**At5g02130 (NDP1) in Arabidopsis thaliana**

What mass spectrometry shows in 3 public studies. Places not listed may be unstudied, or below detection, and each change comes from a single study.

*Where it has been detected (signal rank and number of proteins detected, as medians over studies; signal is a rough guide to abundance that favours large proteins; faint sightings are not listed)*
* seed: no. 2700 of 7800 (1 study)
* whole plant: no. 4800 of 10000 (1 study)

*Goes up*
* Cvi-0 vs Col-0, imbibed seeds, monosomal fraction [seeds of Arabidopsis thaliana accession Cvi-0 vs seeds of Arabidopsis thaliana accession Col-0]: 3x (n=3)
* Cvi-0 vs Col-0, imbibed seeds, polysomal fraction [seeds of Arabidopsis thaliana accession Cvi-0 vs seeds of Arabidopsis thaliana accession Col-0]: 4.3x (n=3)